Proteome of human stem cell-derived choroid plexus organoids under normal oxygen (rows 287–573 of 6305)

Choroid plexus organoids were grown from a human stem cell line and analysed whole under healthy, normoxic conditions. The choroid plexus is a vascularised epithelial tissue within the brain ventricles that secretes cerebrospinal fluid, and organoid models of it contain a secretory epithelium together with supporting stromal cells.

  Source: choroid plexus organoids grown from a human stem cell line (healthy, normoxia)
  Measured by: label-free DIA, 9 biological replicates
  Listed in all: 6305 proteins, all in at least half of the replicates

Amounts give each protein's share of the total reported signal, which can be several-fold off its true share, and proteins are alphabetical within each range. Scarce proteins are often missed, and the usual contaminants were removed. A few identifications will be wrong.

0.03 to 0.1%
  ACADVL Very long-chain specific acyl-CoA dehydrogenase, mitochondrial [P49748]
  ACO1 Cytoplasmic aconitate hydratase [P21399]
  ACTR2 Actin-related protein 2 [P61160]
  ACY1 Aminoacylase-1 [Q03154]
  AEBP1 Adipocyte enhancer-binding protein 1 [Q8IUX7]
  AGRN Agrin [O00468]
  AK2 Adenylate kinase 2, mitochondrial [P54819]
  AKR1B10 Aldo-keto reductase family 1 member B10 [O60218]
  ALDH1B1 Aldehyde dehydrogenase X, mitochondrial [P30837]
  ALDH6A1 Methylmalonate-semialdehyde/malonate-semialdehyde dehydrogenase [acylating], mitochondrial [Q02252]
  ALDH9A1 4-trimethylaminobutyraldehyde dehydrogenase [P49189]
  ALDOC Fructose-bisphosphate aldolase C [P09972]
  AMPD2 AMP deaminase 2 [Q01433]
  ANP32B Acidic leucine-rich nuclear phosphoprotein 32 family member B [Q92688]
  ANPEP Aminopeptidase N [P15144]
  APC2 Adenomatous polyposis coli protein 2 [O95996]
  APEX1 DNA repair nuclease/redox regulator APEX1 [P27695]
  APRT Adenine phosphoribosyltransferase [P07741]
  ARHGDIA Rho GDP-dissociation inhibitor 1 [P52565]
  ARPC1A Actin-related protein 2/3 complex subunit 1A [Q92747]
  ARPC2 Actin-related protein 2/3 complex subunit 2 [O15144]
  ARPC3 Actin-related protein 2/3 complex subunit 3 [O15145]
  ARPC5 Actin-related protein 2/3 complex subunit 5 [O15511]
  ARSA Arylsulfatase A [P15289]
  ASNS Asparagine synthetase [glutamine-hydrolyzing] [P08243]
  ASS1 Argininosuccinate synthase [P00966]
  ATP5PO ATP synthase peripheral stalk subunit OSCP, mitochondrial [P48047]
  ATP6V1A V-type proton ATPase catalytic subunit A [P38606]
  BCAT2 Branched-chain-amino-acid aminotransferase, mitochondrial [O15382]
  BLMH Bleomycin hydrolase [Q13867]
  C11orf54 Ester hydrolase C11orf54 [Q9H0W9]
  CA2 Carbonic anhydrase 2 [P00918]
  CALM1/CALM2/CALM3 Calmodulin-1 [P0DP23]
  CANX Calnexin [P27824]
  CAP1 Adenylyl cyclase-associated protein 1 [Q01518]
  CAPN1 Calpain-1 catalytic subunit [P07384]
  CAPZA1 F-actin-capping protein subunit alpha-1 [P52907]
  CCT2 T-complex protein 1 subunit beta [P78371]
  CCT3 T-complex protein 1 subunit gamma [P49368]
  CCT5 T-complex protein 1 subunit epsilon [P48643]
  CCT7 T-complex protein 1 subunit eta [Q99832]
  CCT8 T-complex protein 1 subunit theta [P50990]
  CKAP4 Cytoskeleton-associated protein 4 [Q07065]
  CLIC4 Chloride intracellular channel protein 4 [Q9Y696]
  CLTCL1/CLTC Clathrin heavy chain 2 [P53675]
  CMPK1 UMP-CMP kinase [P30085]
  COL6A2 Collagen alpha-2(VI) chain [P12110]
  COLGALT1 Procollagen galactosyltransferase 1 [Q8NBJ5]
  COPA Coatomer subunit alpha [P53621]
  COPB2 Coatomer subunit beta' [P35606]
  CORO1C Coronin-1C [Q9ULV4]
  CPNE1 Copine-1 [Q99829]
  CRYZ Quinone oxidoreductase [Q08257]
  CSNK2A1 Casein kinase II subunit alpha [P68400]
  CTSC Dipeptidyl peptidase 1 [P53634]
  DDB1 DNA damage-binding protein 1 [Q16531]
  DDT D-dopachrome decarboxylase [P30046]
  DDX39A/DDX39B ATP-dependent RNA helicase DDX39A [O00148]
  DDX39B Spliceosome RNA helicase DDX39B [Q13838]
  DLD Dihydrolipoyl dehydrogenase, mitochondrial [P09622]
  DPP3 Dipeptidyl peptidase 3 [Q9NY33]
  DPP4 Dipeptidyl peptidase 4 [P27487]
  DPYS/CRMP1/DPYSL3 Dihydropyrimidinase [Q14117]
  DPYSL3 Dihydropyrimidinase-related protein 3 [Q14195]
  ECHS1 Enoyl-CoA hydratase, mitochondrial [P30084]
  EEF1B2 Elongation factor 1-beta [P24534]
  EEF1D Elongation factor 1-delta [P29692]
  EIF5 Eukaryotic translation initiation factor 5 [P55010]
  EIF6 Eukaryotic translation initiation factor 6 [P56537]
  EML4 Echinoderm microtubule-associated protein-like 4 [Q9HC35]
  EML6 Echinoderm microtubule-associated protein-like 6 [Q6ZMW3]
  EPRS1 Bifunctional glutamate/proline--tRNA ligase [P07814]
  ERAP1 Endoplasmic reticulum aminopeptidase 1 [Q9NZ08]
  ERO1A ERO1-like protein alpha [Q96HE7]
  ERP29 Endoplasmic reticulum resident protein 29 [P30040]
  ETFA Electron transfer flavoprotein subunit alpha, mitochondrial [P13804]
  ETHE1 Persulfide dioxygenase ETHE1, mitochondrial [O95571]
  FAH Fumarylacetoacetase [P16930]
  FARSB Phenylalanine--tRNA ligase beta subunit [Q9NSD9]
  FBXO2 F-box only protein 2 [Q9UK22]
  FH Fumarate hydratase, mitochondrial [P07954]
  FKBP10 Peptidyl-prolyl cis-trans isomerase FKBP10 [Q96AY3]
  FKBP3 Peptidyl-prolyl cis-trans isomerase FKBP3 [Q00688]
  FKBP4 Peptidyl-prolyl cis-trans isomerase FKBP4 [Q02790]
  FUCA1 Tissue alpha-L-fucosidase [P04066]
  FUS RNA-binding protein FUS [P35637]
  G6PD Glucose-6-phosphate 1-dehydrogenase [P11413]
  GAA Lysosomal alpha-glucosidase [P10253]
  GDI1 Rab GDP dissociation inhibitor alpha [P31150]
  GFPT1 Glutamine--fructose-6-phosphate aminotransferase [isomerizing] 1 [Q06210]
  GGH Gamma-glutamyl hydrolase [Q92820]
  GLB1 Beta-galactosidase [P16278]
  GNAI2 Guanine nucleotide-binding protein G(i) subunit alpha-2 [P04899]
  GNS N-acetylglucosamine-6-sulfatase [P15586]
  GOT1 Aspartate aminotransferase, cytoplasmic [P17174]
  GSR Glutathione reductase, mitochondrial [P00390]
  GSTA2 Glutathione S-transferase A2 [P09210]
  H2AC21 Histone H2A type 2-B [Q8IUE6]
  H2BC11/H2BC17/H2BC3/… Histone H2B type 1-J [P06899]
  H6PD GDH/6PGL endoplasmic bifunctional protein [O95479]
  HADH Hydroxyacyl-coenzyme A dehydrogenase, mitochondrial [Q16836]
  HADHB Trifunctional enzyme subunit beta, mitochondrial [P55084]
  HDGF Hepatoma-derived growth factor [P51858]
  HDLBP Vigilin [Q00341]
  HEXB Beta-hexosaminidase subunit beta [P07686]
  HIBADH 3-hydroxyisobutyrate dehydrogenase, mitochondrial [P31937]
  HINT1 Adenosine 5'-monophosphoramidase HINT1 [P49773]
  HMGB1 High mobility group protein B1 [P09429]
  HNRNPA3 Heterogeneous nuclear ribonucleoprotein A3 [P51991]
  HNRNPAB Heterogeneous nuclear ribonucleoprotein A/B [Q99729]
  HNRNPDL Heterogeneous nuclear ribonucleoprotein D-like [O14979]
  HNRNPH1 Heterogeneous nuclear ribonucleoprotein H [P31943]
  HNRNPR Heterogeneous nuclear ribonucleoprotein R [O43390]
  HNRNPUL1 Heterogeneous nuclear ribonucleoprotein U-like protein 1 [Q9BUJ2]
  HNRNPUL2 Heterogeneous nuclear ribonucleoprotein U-like protein 2 [Q1KMD3]
  HSD17B10 3-hydroxyacyl-CoA dehydrogenase type-2 [Q99714]
  HSP90AA1 Heat shock protein HSP 90-alpha [P07900]
  HSPG2 Basement membrane-specific heparan sulfate proteoglycan core protein [P98160]
  HSPH1 Heat shock protein 105 kDa [Q92598]
  IARS2 Isoleucine--tRNA ligase, mitochondrial [Q9NSE4]
  ISOC1 Isochorismatase domain-containing protein 1 [Q96CN7]
  ITGB1 Integrin beta-1 [P05556]
  ITLN1 Intelectin-1 [Q8WWA0]
  KARS1 Lysine--tRNA ligase [Q15046]
  KIF5B Kinesin-1 heavy chain [P33176]
  LANCL1 Glutathione S-transferase LANCL1 [O43813]
  LASP1 LIM and SH3 domain protein 1 [Q14847]
  LGALS4 Galectin-4 [P56470]
  LMNB1 Lamin-B1 [P20700]
  LRP1 Prolow-density lipoprotein receptor-related protein 1 [Q07954]
  LTA4H Leukotriene A-4 hydrolase [P09960]
  MAN2B1 Lysosomal alpha-mannosidase [O00754]
  MAP1B Microtubule-associated protein 1B [P46821]
  MAP4 Microtubule-associated protein 4 [P27816]
  MME Neprilysin [P08473]
  MRC2 C-type mannose receptor 2 [Q9UBG0]
  MRPL15 Large ribosomal subunit protein uL15m [Q9P015]
  MTHFD1 C-1-tetrahydrofolate synthase, cytoplasmic [P11586]
  MTPN Myotrophin [P58546]
  MUC13 Mucin-13 [Q9H3R2]
  MYDGF Myeloid-derived growth factor [Q969H8]
  MYL12B/MYL12A Myosin regulatory light chain 12B [O14950]
  MYL6 Myosin light polypeptide 6 [P60660]
  NANS N-acetylneuraminate-9-phosphate synthase [Q9NR45]
  NAP1L4 Nucleosome assembly protein 1-like 4 [Q99733]
  NIPSNAP2 Protein NipSnap homolog 2 [O75323]
  NONO Non-POU domain-containing octamer-binding protein [Q15233]
  NUCB2 Nucleobindin-2 [P80303]
  PABPC1 Polyadenylate-binding protein 1 [P11940]
  PAFAH1B2 Platelet-activating factor acetylhydrolase IB subunit alpha2 [P68402]
  PCK2 Phosphoenolpyruvate carboxykinase [GTP], mitochondrial [Q16822]
  PDHA1 Pyruvate dehydrogenase E1 component subunit alpha, somatic form, mitochondrial [P08559]
  PDIA5 Protein disulfide-isomerase A5 [Q14554]
  PDLIM1 PDZ and LIM domain protein 1 [O00151]
  PDXK Pyridoxal kinase [O00764]
  PEBP1 Phosphatidylethanolamine-binding protein 1 [P30086]
  PEPD Xaa-Pro dipeptidase [P12955]
  PFKL ATP-dependent 6-phosphofructokinase, liver type [P17858]
  PFN2 Profilin-2 [P35080]
  PGM3 Phosphoacetylglucosamine mutase [O95394]
  PLOD3 Multifunctional procollagen lysine hydroxylase and glycosyltransferase LH3 [O60568]
  PPA1 Inorganic pyrophosphatase [Q15181]
  PPA2 Inorganic pyrophosphatase 2, mitochondrial [Q9H2U2]
  PPP1CB Serine/threonine-protein phosphatase PP1-beta catalytic subunit [P62140]
  PPP2CB/PPP2CA Serine/threonine-protein phosphatase 2A catalytic subunit beta isoform [P62714]
  PREP Prolyl endopeptidase [P48147]
  PRMT1 Protein arginine N-methyltransferase 1 [Q99873]
  PRMT5 Protein arginine N-methyltransferase 5 [O14744]
  PRPS2/PRPS1 Ribose-phosphate pyrophosphokinase 2 [P11908]
  PSMA2 Proteasome subunit alpha type-2 [P25787]
  PSMA3 Proteasome subunit alpha type-3 [P25788]
  PSMA7 Proteasome subunit alpha type-7 [O14818]
  PSMB2 Proteasome subunit beta type-2 [P49721]
  PSMB6 Proteasome subunit beta type-6 [P28072]
  PSMC1 26S proteasome regulatory subunit 4 [P62191]
  PSMC3 26S proteasome regulatory subunit 6A [P17980]
  PTK7 Inactive tyrosine-protein kinase 7 [Q13308]
  RAC2/RAC3/RAC1 Ras-related C3 botulinum toxin substrate 2 [P15153]
  RAD23B UV excision repair protein RAD23 homolog B [P54727]
  RALY RNA-binding protein Raly [Q9UKM9]
  RANBP1 Ran-specific GTPase-activating protein [P43487]
  RCC2 Protein RCC2 [Q9P258]
  RNPEP Aminopeptidase B [Q9H4A4]
  RO60 RNA-binding protein RO60 [P10155]
  RPL11 Large ribosomal subunit protein uL5 [P62913]
  RPL13A Large ribosomal subunit protein uL13 [P40429]
  RPL27 Large ribosomal subunit protein eL27 [P61353]
  RPL29 Large ribosomal subunit protein eL29 [P47914]
  RPL30 Large ribosomal subunit protein eL30 [P62888]
  RPL35A Large ribosomal subunit protein eL33 [P18077]
  RPL36 Large ribosomal subunit protein eL36 [Q9Y3U8]
  RPLP0 Large ribosomal subunit protein uL10 [P05388]
  RPLP2 Large ribosomal subunit protein P2 [P05387]
  RPS12 Small ribosomal subunit protein eS12 [P25398]
  RPS13 Small ribosomal subunit protein uS15 [P62277]
  RPS20 Small ribosomal subunit protein uS10 [P60866]
  RPS21 Small ribosomal subunit protein eS21 [P63220]
  RPS26 Small ribosomal subunit protein eS26 [P62854]
  RPS3A Small ribosomal subunit protein eS1 [P61247]
  RPS5 Small ribosomal subunit protein uS7 [P46782]
  RPS8 Small ribosomal subunit protein eS8 [P62241]
  RPS9 Small ribosomal subunit protein uS4 [P46781]
  RTCB RNA-splicing ligase RtcB homolog [Q9Y3I0]
  S100A6 Protein S100-A6 [P06703]
  SARS1 Serine--tRNA ligase, cytoplasmic [P49591]
  SCRN1 Secernin-1 [Q12765]
  SEPTIN11 Septin-11 [Q9NVA2]
  SEPTIN9 Septin-9 [Q9UHD8]
  SERPINB1 Leukocyte elastase inhibitor [P30740]
  SERPINF1 Pigment epithelium-derived factor [P36955]
  SET Protein SET [Q01105]
  SF3B3 Splicing factor 3B subunit 3 [Q15393]
  SFN 14-3-3 protein sigma [P31947]
  SGSH N-sulphoglucosamine sulphohydrolase [P51688]
  SI Sucrase-isomaltase, intestinal [P14410]
  SLC25A3 Solute carrier family 25 member 3 [Q00325]
  SLC25A5/SLC25A4/SLC25A6 ADP/ATP translocase 2 [P05141]
  SNRNP70 U1 small nuclear ribonucleoprotein 70 kDa [P08621]
  SNRPB/SNRPN Small nuclear ribonucleoprotein-associated proteins B and B' [P14678]
  SNRPE Small nuclear ribonucleoprotein E [P62304]
  SNRPGP15/SNRPG Putative small nuclear ribonucleoprotein G-like protein 15 [A8MWD9]
  SOD1 Superoxide dismutase [Cu-Zn] [P00441]
  SOD2 Superoxide dismutase [Mn], mitochondrial [P04179]
  SRSF1 Serine/arginine-rich splicing factor 1 [Q07955]
  SSB Lupus La protein [P05455]
  SUCLG1 Succinate--CoA ligase [ADP/GDP-forming] subunit alpha, mitochondrial [P53597]
  TARS1 Threonine--tRNA ligase 1, cytoplasmic [P26639]
  TCP1 T-complex protein 1 subunit alpha [P17987]
  TNC Tenascin [P24821]
  TPR Nucleoprotein TPR [P12270]
  TST Thiosulfate sulfurtransferase [Q16762]
  TUBAL3/TUBA4A/TUBA1C/… Tubulin alpha chain-like 3 [A6NHL2]
  TUBB4A Tubulin beta-4A chain [P04350]
  TUFM Elongation factor Tu, mitochondrial [P49411]
  TXNL1 Thioredoxin-like protein 1 [O43396]
  UBE2L3 Ubiquitin-conjugating enzyme E2 L3 [P68036]
  VAT1 Synaptic vesicle membrane protein VAT-1 homolog [Q99536]
  VCL Vinculin [P18206]
  VPS26A Vacuolar protein sorting-associated protein 26A [O75436]
  YARS1 Tyrosine--tRNA ligase, cytoplasmic [P54577]
  YBX2 Y-box-binding protein 2 [Q9Y2T7]
  YWHAB 14-3-3 protein beta/alpha [P31946]
  YWHAG 14-3-3 protein gamma [P61981]
  YWHAQ 14-3-3 protein theta [P27348]

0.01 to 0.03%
  ACADM Medium-chain specific acyl-CoA dehydrogenase, mitochondrial [P11310]
  AKR7A2 Aflatoxin B1 aldehyde reductase member 2 [O43488]
  ANXA11 Annexin A11 [P50995]
  ARCN1 Coatomer subunit delta [P48444]
  ARPC1B Actin-related protein 2/3 complex subunit 1B [O15143]
  ATP1A1 Sodium/potassium-transporting ATPase subunit alpha-1 [P05023]
  CPVL Probable serine carboxypeptidase CPVL [Q9H3G5]
  CSPG4 Chondroitin sulfate proteoglycan 4 [Q6UVK1]
  CTNNA1 Catenin alpha-1 [P35221]
  CYCS Cytochrome c [P99999]
  DHX9 ATP-dependent RNA helicase A [Q08211]
  DNPEP Aspartyl aminopeptidase [Q9ULA0]
  FBLL1 RNA 2'-O-methyltransferase FBLL1 [A6NHQ2]
  FKBP2 Peptidyl-prolyl cis-trans isomerase FKBP2 [P26885]
  GPNMB Transmembrane glycoprotein NMB [Q14956]
  LARS1 Leucine--tRNA ligase, cytoplasmic [Q9P2J5]
  MAT2A S-adenosylmethionine synthase isoform type-2 [P31153]
  MVP Major vault protein [Q14764]
  NIPSNAP1 Protein NipSnap homolog 1 [Q9BPW8]
  NIPSNAP3A Protein NipSnap homolog 3A [Q9UFN0]
  NOP58 Nucleolar protein 58 [Q9Y2X3]
  P3H1 Prolyl 3-hydroxylase 1 [Q32P28]
  PFKP ATP-dependent 6-phosphofructokinase, platelet type [Q01813]
  PPL Periplakin [O60437]
  PSMA5 Proteasome subunit alpha type-5 [P28066]
  RBP1 Retinol-binding protein 1 [P09455]
  RNF167 E3 ubiquitin-protein ligase RNF167 [Q9H6Y7]
  RNH1 Ribonuclease inhibitor [P13489]
  RPS16 Small ribosomal subunit protein uS9 [P62249]
  RPS19 Small ribosomal subunit protein eS19 [P39019]
  RPS3 Small ribosomal subunit protein uS3 [P23396]
  SAFB Scaffold attachment factor B1 [Q15424]
  SNRPD1 Small nuclear ribonucleoprotein Sm D1 [P62314]
  SNRPD3 Small nuclear ribonucleoprotein Sm D3 [P62318]
  SRM Spermidine synthase [P19623]
  SRSF6 Serine/arginine-rich splicing factor 6 [Q13247]
  TFG Protein TFG [Q92734]
  TGM2 Protein-glutamine gamma-glutamyltransferase 2 [P21980]
  TPP2 Tripeptidyl-peptidase 2 [P29144]
  TPT1 Translationally-controlled tumor protein [P13693]
  TUBB3 Tubulin beta-3 chain [Q13509]
  TUBB6 Tubulin beta-6 chain [Q9BUF5]
  UGP2 UTP--glucose-1-phosphate uridylyltransferase [Q16851]